At5g19580, glyoxal oxidase-related protein, Arabidopsis thaliana [AT5G19580]

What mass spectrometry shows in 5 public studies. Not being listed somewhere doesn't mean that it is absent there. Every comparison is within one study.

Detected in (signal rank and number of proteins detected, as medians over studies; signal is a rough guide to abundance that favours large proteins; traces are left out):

* mature pollen: #2200 of 3700 (1 study)

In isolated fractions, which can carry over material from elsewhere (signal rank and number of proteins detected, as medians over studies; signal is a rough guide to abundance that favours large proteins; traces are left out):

* pollen, mitochondria: #130 of 880 (1 study)

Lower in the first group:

* imbibed (48 h) vs freshly harvested seeds, polysomal fraction [seeds of Arabidopsis thaliana accession Col-0]: 8.3x (n=3)

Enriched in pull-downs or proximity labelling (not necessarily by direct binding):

* AtGRP7 RNA bait pull-down vs empty beads [AtGRP7 RNA-bait pull-downs from nuclear protein extract of Arabidopsis thaliana seedlings vs empty-bead pull-downs from nuclear protein extract of Arabidopsis thaliana seedlings]: 2.4x (n=4)
* pri-miR159a stem-loop RNA pull-down vs empty beads [streptavidin bead pull-downs of nucleoplasmic extracts from aerial parts of 14-day-old Arabidopsis thaliana Col-0 plants]: 2.6x (n=4)